== ACAA1 (Uncharacterized protein) in Gallus gallus ==

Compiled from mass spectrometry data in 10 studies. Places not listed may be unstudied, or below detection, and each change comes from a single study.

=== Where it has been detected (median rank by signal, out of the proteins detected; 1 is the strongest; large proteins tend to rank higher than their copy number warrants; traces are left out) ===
  liver — rank 260 of 3300 (2 studies, 240 to 290)
  DT40 cells — rank 860 of 5100 (2 studies, 840 to 870)
  bursa of Fabricius (Gallus gallus with Reticuloendotheliosis virus) — rank 1800 of 5600 (1 study)
  brain — rank 2000 of 6300 (1 study)
  embryonic fibroblasts — rank 1200 of 2300 (1 study)
  chondrogenic micromass culture — rank 3200 of 5900 (1 study)
  midbrain — rank 3700 of 5800 (1 study)

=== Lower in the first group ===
  day 15 vs day 1 of chondrogenic culture [chondrogenic micromass cultures from chicken embryonic limb bud chondroprogenitor cells]: 3.3× (n=3)
  day 6 vs day 1 of chondrogenic culture [chondrogenic micromass cultures from chicken embryonic limb bud chondroprogenitor cells]: 2.4× (n=3)

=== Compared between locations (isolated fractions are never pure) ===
  migrasomes (trypsin) vs cell body [Gallus gallus embryo cells]: 2.5× higher (n=2)